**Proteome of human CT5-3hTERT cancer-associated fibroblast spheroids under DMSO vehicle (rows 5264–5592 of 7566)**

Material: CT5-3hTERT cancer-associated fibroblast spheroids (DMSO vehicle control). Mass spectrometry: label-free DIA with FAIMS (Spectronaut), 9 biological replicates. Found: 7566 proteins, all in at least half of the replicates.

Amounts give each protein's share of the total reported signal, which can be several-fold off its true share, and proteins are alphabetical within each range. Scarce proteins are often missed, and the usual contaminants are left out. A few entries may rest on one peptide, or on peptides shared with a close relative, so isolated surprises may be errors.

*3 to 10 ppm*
  ABCC5 (ATP-binding cassette sub-family C member 5)
  ABHD13 (Protein ABHD13)
  ABL1 (Tyrosine-protein kinase ABL1)
  ACAD11 (Acyl-CoA dehydrogenase family member 11)
  ACTB (Actin, cytoplasmic 1)
  AFF4 (AF4/FMR2 family member 4)
  AGFG2 (Arf-GAP domain and FG repeat-containing protein 2)
  AKAP10 (A-kinase anchor protein 10, mitochondrial)
  ALG9 (Alpha-1,2-mannosyltransferase ALG9)
  ANAPC1 (Anaphase-promoting complex subunit 1)
  ANAPC2 (Anaphase-promoting complex subunit 2)
  ANAPC5 (Anaphase-promoting complex subunit 5)
  ANK1 (Ankyrin-1)
  ANKRD28 (Serine/threonine-protein phosphatase 6 regulatory ankyrin repeat subunit A)
  AP4E1 (AP-4 complex subunit epsilon-1)
  AP5M1 (AP-5 complex subunit mu-1)
  ARRDC1 (Arrestin domain-containing protein 1)
  ATF7 (Cyclic AMP-dependent transcription factor ATF-7)
  ATG13 (Autophagy-related protein 13)
  ATG2A (Autophagy-related protein 2 homolog A)
  ATG2B (Autophagy-related protein 2 homolog B)
  B4GAT1 (Beta-1,4-glucuronyltransferase 1)
  BAK1 (Bcl-2 homologous antagonist/killer)
  BET1L (BET1-like protein)
  BMERB1 (bMERB domain-containing protein 1)
  BRD7 (Bromodomain-containing protein 7)
  BRD8 (Bromodomain-containing protein 8)
  BRMS1L (Breast cancer metastasis-suppressor 1-like protein)
  BUB1B (Mitotic checkpoint serine/threonine-protein kinase BUB1 beta)
  C1orf174 (UPF0688 protein C1orf174)
  C3orf38 (Uncharacterized protein C3orf38)
  C6orf89 (Bombesin receptor-activated protein C6orf89)
  CACTIN (Splicing factor Cactin)
  CALHM5 (Calcium homeostasis modulator protein 5)
  CAMK4 (Calcium/calmodulin-dependent protein kinase type IV)
  CASKIN2 (Caskin-2)
  CBR4 (3-oxoacyl-[acyl-carrier-protein] reductase)
  CD68 (Macrosialin)
  CDC42EP3 (Cdc42 effector protein 3)
  CDCP1 (CUB domain-containing protein 1)
  CDKAL1 (Threonylcarbamoyladenosine tRNA methylthiotransferase)
  CEP44 (Centrosomal protein of 44 kDa)
  CHD1 (Chromodomain-helicase-DNA-binding protein 1)
  CHEK2 (Serine/threonine-protein kinase Chk2)
  CHKA (Choline kinase alpha)
  CHMP6 (Charged multivesicular body protein 6)
  CIC (Protein capicua homolog)
  CLDND1 (Claudin domain-containing protein 1)
  CLN3 (Battenin)
  COL13A1 (Collagen alpha-1(XIII) chain)
  COQ8A (Atypical kinase COQ8A, mitochondrial)
  COQ9 (Ubiquinone biosynthesis protein COQ9, mitochondrial)
  COX19 (Cytochrome c oxidase assembly protein COX19)
  CPZ (Carboxypeptidase Z)
  CRTC1 (CREB-regulated transcription coactivator 1)
  CSNK1D (Casein kinase I isoform delta)
  CTDSP1 (Carboxy-terminal domain RNA polymerase II polypeptide A small phosphatase 1)
  CTU1 (Cytoplasmic tRNA 2-thiolation protein 1)
  CUSTOS (Protein CUSTOS)
  CUTC (Copper homeostasis protein cutC homolog)
  CYB5A (Cytochrome b5)
  CYP4V2 (Cytochrome P450 4V2)
  DAB2IP (Disabled homolog 2-interacting protein)
  DAP (Death-associated protein 1)
  DAPK1 (Death-associated protein kinase 1)
  DDX51 (ATP-dependent RNA helicase DDX51)
  DERA (Deoxyribose-phosphate aldolase)
  DHRS13 (Dehydrogenase/reductase SDR family member 13)
  DIABLO (Diablo IAP-binding mitochondrial protein)
  DNAJB6 (DnaJ homolog subfamily B member 6)
  DNAJC30 (DnaJ homolog subfamily C member 30, mitochondrial)
  DOCK9 (Dedicator of cytokinesis protein 9)
  DPH1 (2-(3-amino-3-carboxypropyl)histidine synthase subunit 1)
  DPH5 (Diphthine methyl ester synthase)
  DPY19L1 (Protein C-mannosyl-transferase DPY19L1)
  DUS3L (tRNA-dihydrouridine(47) synthase [NAD(P)(+)]-like)
  DVL3 (Segment polarity protein dishevelled homolog DVL-3)
  DYNLT3 (Dynein light chain Tctex-type 3)
  DYRK1A (Dual specificity tyrosine-phosphorylation-regulated kinase 1A)
  EEF2K (Eukaryotic elongation factor 2 kinase)
  EEIG2 (EEIG family member 2)
  EIF4E2 (Eukaryotic translation initiation factor 4E type 2)
  EIF4ENIF1 (Eukaryotic translation initiation factor 4E transporter)
  ELF1 (ETS-related transcription factor Elf-1)
  ENTPD1 (Ectonucleoside triphosphate diphosphohydrolase 1)
  EP300 (Histone acetyltransferase p300)
  EPB41L5 (Band 4.1-like protein 5)
  ERCC5 (DNA excision repair protein ERCC-5)
  ETV5/ETV4/ETV1 (ETS translocation variant 5)
  EXOSC7 (Exosome complex component RRP42)
  EXT2 (Exostosin-2)
  F3 (Tissue factor)
  F8A1 (40-kDa huntingtin-associated protein)
  FAM117B (Protein FAM117B)
  FAM210A (Protein FAM210A)
  FASTKD1 (FAST kinase domain-containing protein 1, mitochondrial)
  FBH1 (F-box DNA helicase 1)
  FER (Tyrosine-protein kinase Fer)
  FGGY (FGGY carbohydrate kinase domain-containing protein)
  FMNL3 (Formin-like protein 3)
  FST (Follistatin)
  GABARAPL2 (Gamma-aminobutyric acid receptor-associated protein-like 2)
  GEMIN6 (Gem-associated protein 6)
  GIGYF1 (GRB10-interacting GYF protein 1)
  GLMN (Glomulin)
  GNPTG (N-acetylglucosamine-1-phosphotransferase subunit gamma)
  GOLM2 (Protein GOLM2)
  GPN1 (GPN-loop GTPase 1)
  GPSM1 (G-protein-signaling modulator 1)
  GRK2 (Beta-adrenergic receptor kinase 1)
  GTF2A1 (Transcription initiation factor IIA subunit 1)
  GTF2H4 (General transcription factor IIH subunit 4)
  HEATR5A (HEAT repeat-containing protein 5A)
  HIF1AN (Hypoxia-inducible factor 1-alpha inhibitor)
  HNMT (Histamine N-methyltransferase)
  IBA57 (Iron-sulfur cluster assembly factor IBA57, mitochondrial)
  ICMT (Protein-S-isoprenylcysteine O-methyltransferase)
  IFRD2 (Interferon-related developmental regulator 2)
  IFT172 (Intraflagellar transport protein 172 homolog)
  IP6K1 (Inositol hexakisphosphate kinase 1)
  IRF2BP2 (Interferon regulatory factor 2-binding protein 2)
  IRF9 (Interferon regulatory factor 9)
  ISCA2 (Iron-sulfur cluster assembly 2 homolog, mitochondrial)
  ISG20 (Interferon-stimulated gene 20 kDa protein)
  ISY1 (Pre-mRNA-splicing factor ISY1 homolog)
  ITFG1 (T-cell immunomodulatory protein)
  JPT2 (Jupiter microtubule associated homolog 2)
  KAT14 (Cysteine-rich protein 2-binding protein)
  KCNAB2 (Voltage-gated potassium channel subunit beta-2)
  KDM4A (Lysine-specific demethylase 4A)
  KLHDC4 (Kelch domain-containing protein 4)
  L3MBTL3 (Lethal(3)malignant brain tumor-like protein 3)
  LACC1 (Purine nucleoside phosphorylase LACC1)
  LARP6 (La-related protein 6)
  LIMS2 (LIM and senescent cell antigen-like-containing domain protein 2)
  LONP2 (Lon protease homolog 2, peroxisomal)
  LPCAT1 (Lysophosphatidylcholine acyltransferase 1)
  LPIN2 (Phosphatidate phosphatase LPIN2)
  LRCH2 (Leucine-rich repeat and calponin homology domain-containing protein 2)
  LRIF1 (Ligand-dependent nuclear receptor-interacting factor 1)
  LRP10 (Low-density lipoprotein receptor-related protein 10)
  LSM12 (Protein LSM12)
  LTBP3 (Latent-transforming growth factor beta-binding protein 3)
  LYRM1 (LYR motif-containing protein 1)
  MAMDC2 (MAM domain-containing protein 2)
  MAP3K4 (Mitogen-activated protein kinase kinase kinase 4)
  MAP4K3 (Mitogen-activated protein kinase kinase kinase kinase 3)
  MAPK7 (Mitogen-activated protein kinase 7)
  MAPKAPK3 (MAP kinase-activated protein kinase 3)
  MAPKBP1 (Mitogen-activated protein kinase-binding protein 1)
  MARVELD1 (MARVEL domain-containing protein 1)
  MBOAT2 (Membrane-bound glycerophospholipid O-acyltransferase 2)
  MCC (Colorectal mutant cancer protein)
  MCUR1 (Mitochondrial calcium uniporter regulator 1)
  METTL15 (12S rRNA N(4)-cytidine methyltransferase METTL15)
  METTL9 (Protein-L-histidine N-pros-methyltransferase)
  MEX3C (RNA-binding E3 ubiquitin-protein ligase MEX3C)
  MFSD8 (Major facilitator superfamily domain-containing protein 8)
  MGAT5 (Alpha-1,6-mannosylglycoprotein 6-beta-N-acetylglucosaminyltransferase A)
  MGMT (Methylated-DNA--protein-cysteine methyltransferase)
  MIB1 (E3 ubiquitin-protein ligase MIB1)
  MKI67 (Proliferation marker protein Ki-67)
  MMP3 (Stromelysin-1)
  MNAT1 (CDK-activating kinase assembly factor MAT1)
  MOCS3 (Adenylyltransferase and sulfurtransferase MOCS3)
  MORF4L2 (Mortality factor 4-like protein 2)
  MPHOSPH8 (M-phase phosphoprotein 8)
  MPP7 (MAGUK p55 subfamily member 7)
  MRM3 (rRNA methyltransferase 3, mitochondrial)
  MRPL32 (Large ribosomal subunit protein bL32m)
  MSH3 (DNA mismatch repair protein Msh3)
  MYO5A (Unconventional myosin-Va)
  NAA40 (N-alpha-acetyltransferase 40)
  NADK (NAD kinase)
  NANP (N-acylneuraminate-9-phosphatase)
  NCAPH (Condensin complex subunit 2)
  NCCRP1 (F-box only protein 50)
  NCOR1 (Nuclear receptor corepressor 1)
  NCOR2 (Nuclear receptor corepressor 2)
  NCS1 (Neuronal calcium sensor 1)
  NDRG4 (Protein NDRG4)
  NEDD1 (Protein NEDD1)
  NEK4 (Serine/threonine-protein kinase Nek4)
  NKIRAS2 (NF-kappa-B inhibitor-interacting Ras-like protein 2)
  NOCT (Nocturnin)
  NPHP3 (Nephrocystin-3)
  NSMCE4A (Non-structural maintenance of chromosomes element 4 homolog A)
  OARD1 (ADP-ribose glycohydrolase OARD1)
  OBSL1 (Obscurin-like protein 1)
  OPLAH (5-oxoprolinase)
  ORC3 (Origin recognition complex subunit 3)
  OSBPL2 (Oxysterol-binding protein-related protein 2)
  OSBPL3 (Oxysterol-binding protein-related protein 3)
  OSBPL6 (Oxysterol-binding protein-related protein 6)
  OSTM1 (Osteopetrosis-associated transmembrane protein 1)
  PAXBP1 (PAX3- and PAX7-binding protein 1)
  PBLD (Phenazine biosynthesis-like domain-containing protein)
  PBX1 (Pre-B-cell leukemia transcription factor 1)
  PCDH11X/PCDH11Y (Protocadherin-11 X-linked)
  PDLIM2 (PDZ and LIM domain protein 2)
  PDPK1 (3-phosphoinositide-dependent protein kinase 1)
  PHAF1 (Phagosome assembly factor 1)
  PHC3 (Polyhomeotic-like protein 3)
  PHF20L1 (PHD finger protein 20-like protein 1)
  PIGG (GPI ethanolamine phosphate transferase 2, catalytic subunit)
  PIKFYVE (1-phosphatidylinositol 3-phosphate 5-kinase)
  PIP5K1C (Phosphatidylinositol 4-phosphate 5-kinase type-1 gamma)
  PLEKHA1 (Pleckstrin homology domain-containing family A member 1)
  PLP2 (Proteolipid protein 2)
  POLI (DNA polymerase iota)
  POLR1F (DNA-directed RNA polymerase I subunit RPA43)
  POU2F1 (POU domain, class 2, transcription factor 1)
  PPL (Periplakin)
  PPP1R16A (Protein phosphatase 1 regulatory subunit 16A)
  PPP2CB (Serine/threonine-protein phosphatase 2A catalytic subunit beta isoform)
  PPP2R1B (Serine/threonine-protein phosphatase 2A 65 kDa regulatory subunit A beta isoform)
  PPP2R3A (Serine/threonine-protein phosphatase 2A regulatory subunit B'' subunit alpha)
  PTCD1 (Pentatricopeptide repeat-containing protein 1, mitochondrial)
  PTPRG (Receptor-type tyrosine-protein phosphatase gamma)
  PTPRM (Receptor-type tyrosine-protein phosphatase mu)
  PTRH1 (Peptidyl-tRNA hydrolase)
  PYROXD2 (Pyridine nucleotide-disulfide oxidoreductase domain-containing protein 2)
  QTRT2 (Queuine tRNA-ribosyltransferase accessory subunit 2)
  RALGAPA1 (Ral GTPase-activating protein subunit alpha-1)
  RAP2A (Ras-related protein Rap-2a)
  RBBP6 (E3 ubiquitin-protein ligase RBBP6)
  RBM6 (RNA-binding protein 6)
  RBP1 (Retinol-binding protein 1)
  RBSN (Rabenosyn-5)
  REL (Proto-oncogene c-Rel)
  RFC1 (Replication factor C subunit 1)
  RIGI (Antiviral innate immune response receptor RIG-I)
  RIMOC1 (RAB7A-interacting MON1-CCZ1 complex subunit 1)
  RNF113A (E3 ubiquitin-protein ligase RNF113A)
  RNF13 (E3 ubiquitin-protein ligase RNF13)
  RNF5 (E3 ubiquitin-protein ligase RNF5)
  ROR2 (Tyrosine-protein kinase transmembrane receptor ROR2)
  RPS19BP1 (Active regulator of SIRT1)
  S1PR2 (Sphingosine 1-phosphate receptor 2)
  SCAF1 (Splicing factor, arginine/serine-rich 19)
  SCAP (Sterol regulatory element-binding protein cleavage-activating protein)
  SCARF2 (Scavenger receptor class F member 2)
  SCRN3 (Secernin-3)
  SELENOO (Protein adenylyltransferase SelO, mitochondrial)
  SEMG1 (Semenogelin-1)
  SENP1 (Sentrin-specific protease 1)
  SERPINA12 (Serpin A12)
  SETX (Probable helicase senataxin)
  SFSWAP (Splicing factor, suppressor of white-apricot homolog)
  SGCE (Epsilon-sarcoglycan)
  SH3PXD2A (SH3 and PX domain-containing protein 2A)
  SHROOM3 (Protein Shroom3)
  SIPA1L1 (Signal-induced proliferation-associated 1-like protein 1)
  SLC12A6 (Solute carrier family 12 member 6)
  SLC12A7 (Solute carrier family 12 member 7)
  SLC15A4 (Solute carrier family 15 member 4)
  SLC16A4 (Monocarboxylate transporter 5)
  SLC16A7 (Monocarboxylate transporter 2)
  SLC30A6 (Zinc transporter 6)
  SLC37A4 (Glucose-6-phosphate exchanger SLC37A4)
  SLC39A14 (Metal cation symporter ZIP14)
  SLC6A9 (Sodium- and chloride-dependent glycine transporter 1)
  SMAD2 (Mothers against decapentaplegic homolog 2)
  SMARCAL1 (SWI/SNF-related matrix-associated actin-dependent regulator of chromatin subfamily A-like protein 1)
  SMARCD1 (SWI/SNF-related matrix-associated actin-dependent regulator of chromatin subfamily D member 1)
  SMG9 (Nonsense-mediated mRNA decay factor SMG9)
  SNF8 (Vacuolar-sorting protein SNF8)
  SNRNP27 (U4/U6.U5 small nuclear ribonucleoprotein 27 kDa protein)
  SNX11 (Sorting nexin-11)
  SP110 (Sp110 nuclear body protein)
  SPEN (Msx2-interacting protein)
  SPPL2B (Signal peptide peptidase-like 2B)
  SRBD1 (S1 RNA-binding domain-containing protein 1)
  SRCAP (Helicase SRCAP)
  SREBF1 (Sterol regulatory element-binding protein 1)
  SREK1 (Splicing regulatory glutamine/lysine-rich protein 1)
  SSU72 (RNA polymerase II subunit A C-terminal domain phosphatase SSU72)
  ST7 (Suppressor of tumorigenicity 7 protein)
  STK35 (Serine/threonine-protein kinase 35)
  STK38L (Serine/threonine-protein kinase 38-like)
  SYF2 (Pre-mRNA-splicing factor SYF2)
  TANC2 (Protein TANC2)
  TCEAL4 (Transcription elongation factor A protein-like 4)
  TEAD3 (Transcriptional enhancer factor TEF-5)
  TEP1 (Telomerase protein component 1)
  THADA (tRNA (32-2'-O)-methyltransferase regulator THADA)
  TIMP2 (Metalloproteinase inhibitor 2)
  TLCD3A (TLC domain-containing protein 3A)
  TLK1 (Serine/threonine-protein kinase tousled-like 1)
  TMEM101 (Transmembrane protein 101)
  TMEM135 (Transmembrane protein 135)
  TMEM177 (Transmembrane protein 177)
  TMEM208 (Transmembrane protein 208)
  TMEM222 (Transmembrane protein 222)
  TMEM26 (Transmembrane protein 26)
  TMEM38B (Trimeric intracellular cation channel type B)
  TMEM50B (Transmembrane protein 50B)
  TRAF6 (TNF receptor-associated factor 6)
  TREMBL:Q1RMK2 ((Bos taurus) IGHM protein)
  TRIM33 (E3 ubiquitin-protein ligase TRIM33)
  TRIM65 (E3 ubiquitin-protein ligase TRIM65)
  TSC1 (Hamartin)
  TSPYL1 (Testis-specific Y-encoded-like protein 1)
  TUBB1 (Tubulin beta-1 chain)
  UBAC1 (Ubiquitin-associated domain-containing protein 1)
  UBAC2 (Ubiquitin-associated domain-containing protein 2)
  URB2 (Unhealthy ribosome biogenesis protein 2 homolog)
  USF1 (Upstream stimulatory factor 1)
  USF2 (Upstream stimulatory factor 2)
  USP22 (Ubiquitin carboxyl-terminal hydrolase 22)
  USP25 (Ubiquitin carboxyl-terminal hydrolase 25)
  USP28 (Ubiquitin carboxyl-terminal hydrolase 28)
  USP3 (Ubiquitin carboxyl-terminal hydrolase 3)
  USP6NL (USP6 N-terminal-like protein)
  VAV2 (Guanine nucleotide exchange factor VAV2)
  WWOX (WW domain-containing oxidoreductase)
  XIRP1 (Xin actin-binding repeat-containing protein 1)
  YBEY (Endoribonuclease YbeY)
  YIPF1 (Protein YIPF1)
  YJU2 (Splicing factor YJU2)
  ZCCHC3 (Zinc finger CCHC domain-containing protein 3)
  ZDHHC17 (Palmitoyltransferase ZDHHC17)
  ZDHHC3 (Palmitoyltransferase ZDHHC3)
  ZDHHC5 (Palmitoyltransferase ZDHHC5)
  ZFAND6 (AN1-type zinc finger protein 6)
  ZFP36L1 (mRNA decay activator protein ZFP36L1)
  ZMYM4 (Zinc finger MYM-type protein 4)
  ZNF143 (Zinc finger protein 143)
  ZNF292 (Zinc finger protein 292)